Cer 19:1;O3/23:0

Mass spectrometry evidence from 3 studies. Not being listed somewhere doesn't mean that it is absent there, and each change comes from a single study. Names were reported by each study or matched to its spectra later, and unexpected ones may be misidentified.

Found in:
* skeletal muscle (Danio rerio) [1 study]
* fruit (Fragaria x ananassa) [1 study]
* leaf (Lactuca sativa) [1 study]
* small intestine (Mus musculus) [1 study]
* leaf (Ocimum basilicum) [1 study]